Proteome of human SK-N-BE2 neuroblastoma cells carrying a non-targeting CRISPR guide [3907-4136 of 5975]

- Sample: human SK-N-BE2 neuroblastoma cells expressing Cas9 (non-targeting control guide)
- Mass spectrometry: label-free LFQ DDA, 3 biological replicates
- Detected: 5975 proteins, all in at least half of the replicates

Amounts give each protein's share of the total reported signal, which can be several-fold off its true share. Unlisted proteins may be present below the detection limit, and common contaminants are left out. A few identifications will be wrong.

3907. VPS39, Vam6/Vps39-like protein | 15 ppm
3908. EPHA2, Ephrin type-A receptor 2 | 15 ppm
3909. MNAT1, CDK-activating kinase assembly factor MAT1 | 15 ppm
3910. LNPEP, Leucyl-cystinyl aminopeptidase | 15 ppm
3911. MICU2, Calcium uptake protein 2, mitochondrial | 15 ppm
3912. CDC123, Translation initiation factor eIF2 assembly protein | 15 ppm
3913. ENDOG, Endonuclease G, mitochondrial | 15 ppm
3914. POLG, DNA polymerase subunit gamma-1 | 15 ppm
3915. ATXN7L3B, Ataxin-7-like protein 3B | 15 ppm
3916. GIT2, ARF GTPase-activating protein GIT2 | 15 ppm
3917. PDPR, Pyruvate dehydrogenase phosphatase regulatory subunit, mitochondrial | 15 ppm
3918. TAF7, Transcription initiation factor TFIID subunit 7 | 15 ppm
3919. NAT14, Probable N-acetyltransferase 14 | 15 ppm
3920. GOLM1, Golgi membrane protein 1 | 15 ppm
3921. WDR48, WD repeat-containing protein 48 | 14 ppm
3922. STAT5B/STAT5A, Signal transducer and activator of transcription 5B | 14 ppm
3923. THEM6, Protein THEM6 | 14 ppm
3924. VAMP7, Vesicle-associated membrane protein 7 | 14 ppm
3925. GINS1, DNA replication complex GINS protein PSF1 | 14 ppm
3926. BGN, Biglycan | 14 ppm
3927. TAF5, Transcription initiation factor TFIID subunit 5 | 14 ppm
3928. ZFPM1, Zinc finger protein ZFPM1 | 14 ppm
3929. ORC2, Origin recognition complex subunit 2 | 14 ppm
3930. TP53BP2, Apoptosis-stimulating of p53 protein 2 | 14 ppm
3931. ASPM, Abnormal spindle-like microcephaly-associated protein | 14 ppm
3932. PTPN23, Tyrosine-protein phosphatase non-receptor type 23 | 14 ppm
3933. USP13, Ubiquitin carboxyl-terminal hydrolase 13 | 14 ppm
3934. MAP2K7, Dual specificity mitogen-activated protein kinase kinase 7 | 14 ppm
3935. ERBIN, Erbin | 14 ppm
3936. POLR3D, DNA-directed RNA polymerase III subunit RPC4 | 14 ppm
3937. SCNM1, Sodium channel modifier 1 | 14 ppm
3938. OCC1, Overexpressed in colon carcinoma 1 protein | 14 ppm
3939. TOE1, Target of EGR1 protein 1 | 14 ppm
3940. MPZL1, Myelin protein zero-like protein 1 | 14 ppm
3941. POLE4, DNA polymerase epsilon subunit 4 | 14 ppm
3942. MVK, Mevalonate kinase | 14 ppm
3943. ABL2, Tyrosine-protein kinase ABL2 | 14 ppm
3944. STIM2, Stromal interaction molecule 2 | 14 ppm
3945. MRPS28, Small ribosomal subunit protein bS1m | 14 ppm
3946. TAF6L, TAF6-like RNA polymerase II p300/CBP-associated factor-associated factor 65 kDa subunit 6L | 14 ppm
3947. AHNAK2, Protein AHNAK2 | 14 ppm
3948. HDAC3, Histone deacetylase 3 | 14 ppm
3949. PML, Protein PML | 14 ppm
3950. SYNJ2BP, Synaptojanin-2-binding protein | 14 ppm
3951. DEGS1, Sphingolipid delta(4)-desaturase DES1 | 14 ppm
3952. COG5, Conserved oligomeric Golgi complex subunit 5 | 14 ppm
3953. KANSL3, KAT8 regulatory NSL complex subunit 3 | 14 ppm
3954. TOR1B, Torsin-1B | 14 ppm
3955. HGH1, Protein HGH1 homolog | 14 ppm
3956. PPOX, Protoporphyrinogen oxidase | 14 ppm
3957. VTI1B, Vesicle transport through interaction with t-SNAREs homolog 1B | 14 ppm
3958. ADAM22, Disintegrin and metalloproteinase domain-containing protein 22 | 14 ppm
3959. MTNAP1, Mitochondrial nucleoid-associated protein 1 | 14 ppm
3960. SIRT5, NAD-dependent protein deacylase sirtuin-5, mitochondrial | 14 ppm
3961. BOLA3, BolA-like protein 3 | 14 ppm
3962. RNF7, RING-box protein 2 | 14 ppm
3963. NFRKB, Nuclear factor related to kappa-B-binding protein | 14 ppm
3964. COG7, Conserved oligomeric Golgi complex subunit 7 | 14 ppm
3965. BORCS6, BLOC-1-related complex subunit 6 | 14 ppm
3966. RRAGA/RRAGB, Ras-related GTP-binding protein A | 14 ppm
3967. TMEM201, Transmembrane protein 201 | 14 ppm
3968. RSBN1L, Lysine-specific demethylase RSBN1L | 14 ppm
3969. CISD1, CDGSH iron-sulfur domain-containing protein 1 | 14 ppm
3970. COX20, Cytochrome c oxidase assembly protein COX20, mitochondrial | 14 ppm
3971. WDR44, WD repeat-containing protein 44 | 14 ppm
3972. PUDP, Pseudouridine-5'-phosphatase | 14 ppm
3973. ARAP1, Arf-GAP with Rho-GAP domain, ANK repeat and PH domain-containing protein 1 | 14 ppm
3974. KLHDC4, Kelch domain-containing protein 4 | 14 ppm
3975. RAB23, Ras-related protein Rab-23 | 14 ppm
3976. NME3, Nucleoside diphosphate kinase 3 | 14 ppm
3977. GMPPA, Mannose-1-phosphate guanylyltransferase regulatory subunit alpha | 14 ppm
3978. NDUFA3, NADH dehydrogenase [ubiquinone] 1 alpha subcomplex subunit 3 | 14 ppm
3979. ELMO2, Engulfment and cell motility protein 2 | 14 ppm
3980. CEP97, Centrosomal protein of 97 kDa | 14 ppm
3981. TRIM46, Tripartite motif-containing protein 46 | 14 ppm
3982. PNMA2, Paraneoplastic antigen Ma2 | 14 ppm
3983. NEU1, Sialidase-1 | 14 ppm
3984. COA4, Cytochrome c oxidase assembly factor 4 homolog, mitochondrial | 14 ppm
3985. CNRIP1, CB1 cannabinoid receptor-interacting protein 1 | 14 ppm
3986. CLCN3, H(+)/Cl(-) exchange transporter 3 | 14 ppm
3987. MB21D2, Nucleotidyltransferase MB21D2 | 14 ppm
3988. FNTB, Protein farnesyltransferase subunit beta | 14 ppm
3989. CIT, Citron Rho-interacting kinase | 14 ppm
3990. CCNA2, Cyclin-A2 | 14 ppm
3991. NOL4L, Nucleolar protein 4-like | 14 ppm
3992. SLC30A1, Proton-coupled zinc antiporter SLC30A1 | 14 ppm
3993. CBLL1, E3 ubiquitin-protein ligase Hakai | 14 ppm
3994. DNAJB12, DnaJ homolog subfamily B member 12 | 14 ppm
3995. ATG5, Autophagy protein 5 | 14 ppm
3996. BCL7C, B-cell CLL/lymphoma 7 protein family member C | 14 ppm
3997. MRPL57, Large ribosomal subunit protein mL63 | 14 ppm
3998. TBC1D13, TBC1 domain family member 13 | 14 ppm
3999. RAB9A, Ras-related protein Rab-9A | 14 ppm
4000. SURF2, Surfeit locus protein 2 | 14 ppm
4001. NUDCD3, NudC domain-containing protein 3 | 14 ppm
4002. PYCR3, Pyrroline-5-carboxylate reductase 3 | 14 ppm
4003. DPM3, Dolichol-phosphate mannosyltransferase subunit 3 | 14 ppm
4004. VPS37B, Vacuolar protein sorting-associated protein 37B | 14 ppm
4005. GJA1, Gap junction alpha-1 protein | 14 ppm
4006. DENND4C, DENN domain-containing protein 4C | 14 ppm
4007. SPR, Sepiapterin reductase | 14 ppm
4008. ABCB7, Iron-sulfur clusters transporter ABCB7, mitochondrial | 14 ppm
4009. PPM1B, Protein phosphatase 1B | 14 ppm
4010. EPS15, Epidermal growth factor receptor substrate 15 | 14 ppm
4011. GOSR2, Golgi SNAP receptor complex member 2 | 14 ppm
4012. CC2D1A, Coiled-coil and C2 domain-containing protein 1A | 14 ppm
4013. RALGAPB, Ral GTPase-activating protein subunit beta | 14 ppm
4014. HAX1, HCLS1-associated protein X-1 | 14 ppm
4015. ATE1, Arginyl-tRNA--protein transferase 1 | 14 ppm
4016. COG2, Conserved oligomeric Golgi complex subunit 2 | 14 ppm
4017. NEPRO, Nucleolus and neural progenitor protein | 14 ppm
4018. BLVRB, Flavin reductase (NADPH) | 14 ppm
4019. NSL1, Kinetochore-associated protein NSL1 homolog | 13 ppm
4020. MKLN1, Muskelin | 13 ppm
4021. ACSF3, Malonate--CoA ligase ACSF3, mitochondrial | 13 ppm
4022. MRGBP, MRG/MORF4L-binding protein | 13 ppm
4023. TSC2, Tuberin | 13 ppm
4024. NKAP, NF-kappa-B-activating protein | 13 ppm
4025. TDP1, Tyrosyl-DNA phosphodiesterase 1 | 13 ppm
4026. TAGLN3, Transgelin-3 | 13 ppm
4027. CRYZL1, Quinone oxidoreductase-like protein 1 | 13 ppm
4028. KTI12, Protein KTI12 homolog | 13 ppm
4029. DPH2, 2-(3-amino-3-carboxypropyl)histidine synthase subunit 2 | 13 ppm
4030. GALNT1, Polypeptide N-acetylgalactosaminyltransferase 1 | 13 ppm
4031. ACOT8, Acyl-coenzyme A thioesterase 8 | 13 ppm
4032. RHOB, Rho-related GTP-binding protein RhoB | 13 ppm
4033. PMS1, PMS1 protein homolog 1 | 13 ppm
4034. FTSJ1, tRNA (cytidine(32)/guanosine(34)-2'-O)-methyltransferase | 13 ppm
4035. UBE2H, Ubiquitin-conjugating enzyme E2 H | 13 ppm
4036. ERF, ETS domain-containing transcription factor ERF | 13 ppm
4037. KATNB1, Katanin p80 WD40 repeat-containing subunit B1 | 13 ppm
4038. MYO19, Unconventional myosin-XIX | 13 ppm
4039. ANKRD44, Serine/threonine-protein phosphatase 6 regulatory ankyrin repeat subunit B | 13 ppm
4040. TTI2, TELO2-interacting protein 2 | 13 ppm
4041. SLC5A6, Sodium-dependent multivitamin transporter | 13 ppm
4042. RLIG1, RNA ligase 1 | 13 ppm
4043. ARFGAP3, ADP-ribosylation factor GTPase-activating protein 3 | 13 ppm
4044. GTF2H2, General transcription factor IIH subunit 2 | 13 ppm
4045. CDCA2, Cell division cycle-associated protein 2 | 13 ppm
4046. BEND3, BEN domain-containing protein 3 | 13 ppm
4047. GINS2, DNA replication complex GINS protein PSF2 | 13 ppm
4048. IFT74, Intraflagellar transport protein 74 homolog | 13 ppm
4049. PLBD2, Putative phospholipase B-like 2 | 13 ppm
4050. TRAPPC12, Trafficking protein particle complex subunit 12 | 13 ppm
4051. NBR1, Next to BRCA1 gene 1 protein | 13 ppm
4052. MAP3K1, Mitogen-activated protein kinase kinase kinase 1 | 13 ppm
4053. RNF25, E3 ubiquitin-protein ligase RNF25 | 13 ppm
4054. ATG16L1, Autophagy-related protein 16-1 | 13 ppm
4055. PTS, 6-pyruvoyl tetrahydrobiopterin synthase | 13 ppm
4056. SLC30A7, Zinc transporter 7 | 13 ppm
4057. SRCAP, Helicase SRCAP | 13 ppm
4058. ZEB1, Zinc finger E-box-binding homeobox 1 | 13 ppm
4059. ANAPC2, Anaphase-promoting complex subunit 2 | 13 ppm
4060. PAM, Peptidyl-glycine alpha-amidating monooxygenase | 13 ppm
4061. MCFD2, Multiple coagulation factor deficiency protein 2 | 13 ppm
4062. MLST8, Target of rapamycin complex subunit LST8 | 13 ppm
4063. KIF5C, Kinesin heavy chain isoform 5C | 13 ppm
4064. USF1, Upstream stimulatory factor 1 | 13 ppm
4065. NSRP1, Nuclear speckle splicing regulatory protein 1 | 13 ppm
4066. PLK1, Serine/threonine-protein kinase PLK1 | 13 ppm
4067. LRRC8A, Volume-regulated anion channel subunit LRRC8A | 13 ppm
4068. DPCD, Protein DPCD | 13 ppm
4069. AP1S1, AP-1 complex subunit sigma-1A | 13 ppm
4070. HSDL1, Inactive hydroxysteroid dehydrogenase-like protein 1 | 13 ppm
4071. LRCH2, Leucine-rich repeat and calponin homology domain-containing protein 2 | 13 ppm
4072. RARS2, Probable arginine--tRNA ligase, mitochondrial | 13 ppm
4073. CCS, Copper chaperone for superoxide dismutase | 13 ppm
4074. RNF113A, E3 ubiquitin-protein ligase RNF113A | 13 ppm
4075. PRTFDC1, Phosphoribosyltransferase domain-containing protein 1 | 13 ppm
4076. SH3BP4, SH3 domain-binding protein 4 | 13 ppm
4077. DGCR8, Microprocessor complex subunit DGCR8 | 13 ppm
4078. RBM4B, RNA-binding protein 4B | 13 ppm
4079. ADAM17, Disintegrin and metalloproteinase domain-containing protein 17 | 13 ppm
4080. RRN3, RNA polymerase I-specific transcription initiation factor RRN3 | 13 ppm
4081. POLR3E, DNA-directed RNA polymerase III subunit RPC5 | 13 ppm
4082. TTI1, TELO2-interacting protein 1 homolog | 13 ppm
4083. SHPK, Sedoheptulokinase | 13 ppm
4084. FBXO22, F-box only protein 22 | 13 ppm
4085. RUFY3, Protein RUFY3 | 13 ppm
4086. SMYD2, N-lysine methyltransferase SMYD2 | 13 ppm
4087. PIP4K2C, Phosphatidylinositol 5-phosphate 4-kinase type-2 gamma | 13 ppm
4088. PTPRS, Receptor-type tyrosine-protein phosphatase S | 13 ppm
4089. ORC5, Origin recognition complex subunit 5 | 13 ppm
4090. KDM5A, Lysine-specific demethylase 5A | 13 ppm
4091. MED24, Mediator of RNA polymerase II transcription subunit 24 | 13 ppm
4092. ATG13, Autophagy-related protein 13 | 13 ppm
4093. ZNF48, Zinc finger protein 48 | 13 ppm
4094. NR0B1, Nuclear receptor subfamily 0 group B member 1 | 13 ppm
4095. POLR3B, DNA-directed RNA polymerase III subunit RPC2 | 13 ppm
4096. RBM15B, Putative RNA-binding protein 15B | 13 ppm
4097. WIPF2, WAS/WASL-interacting protein family member 2 | 13 ppm
4098. SPRYD4, SPRY domain-containing protein 4 | 13 ppm
4099. CCDC93, Coiled-coil domain-containing protein 93 | 13 ppm
4100. CNOT11, CCR4-NOT transcription complex subunit 11 | 13 ppm
4101. NRP1, Neuropilin-1 | 13 ppm
4102. NOVA1, RNA-binding protein Nova-1 | 13 ppm
4103. ZNF217, Zinc finger protein 217 | 13 ppm
4104. URM1, Ubiquitin-related modifier 1 | 13 ppm
4105. NUF2, Kinetochore protein Nuf2 | 13 ppm
4106. GGA2, ADP-ribosylation factor-binding protein GGA2 | 13 ppm
4107. MED20, Mediator of RNA polymerase II transcription subunit 20 | 12 ppm
4108. CHRAC1, Chromatin accessibility complex protein 1 | 12 ppm
4109. STX8, Syntaxin-8 | 12 ppm
4110. CAMK1D, Calcium/calmodulin-dependent protein kinase type 1D | 12 ppm
4111. KAT8, Histone acetyltransferase KAT8 | 12 ppm
4112. C19orf53, Leydig cell tumor 10 kDa protein homolog | 12 ppm
4113. MAGT1, Dolichyl-diphosphooligosaccharide--protein glycosyltransferase subunit MAGT1 | 12 ppm
4114. SYNPO, Synaptopodin | 12 ppm
4115. CD9, CD9 antigen | 12 ppm
4116. RNF5, E3 ubiquitin-protein ligase RNF5 | 12 ppm
4117. CCDC97, Coiled-coil domain-containing protein 97 | 12 ppm
4118. APC, Adenomatous polyposis coli protein | 12 ppm
4119. TTC28, Tetratricopeptide repeat protein 28 | 12 ppm
4120. TTC13, Tetratricopeptide repeat protein 13 | 12 ppm
4121. EPB41L2, Band 4.1-like protein 2 | 12 ppm
4122. MED22, Mediator of RNA polymerase II transcription subunit 22 | 12 ppm
4123. GUCY1B1, Guanylate cyclase soluble subunit beta-1 | 12 ppm
4124. SPINDOC, Spindlin interactor and repressor of chromatin-binding protein | 12 ppm
4125. AMDHD2, N-acetylglucosamine-6-phosphate deacetylase | 12 ppm
4126. ANAPC4, Anaphase-promoting complex subunit 4 | 12 ppm
4127. MTMR9, Myotubularin-related protein 9 | 12 ppm
4128. RPUSD4, Pseudouridylate synthase RPUSD4, mitochondrial | 12 ppm
4129. PRR14L, Protein PRR14L | 12 ppm
4130. CEP41, Centrosomal protein of 41 kDa | 12 ppm
4131. PPP2R5A, Serine/threonine-protein phosphatase 2A 56 kDa regulatory subunit alpha isoform | 12 ppm
4132. NOM1, Nucleolar MIF4G domain-containing protein 1 | 12 ppm
4133. GRK2, Beta-adrenergic receptor kinase 1 | 12 ppm
4134. CHTF18, Chromosome transmission fidelity protein 18 homolog | 12 ppm
4135. SPPL2A, Signal peptide peptidase-like 2A | 12 ppm
4136. RP9, Retinitis pigmentosa 9 protein | 12 ppm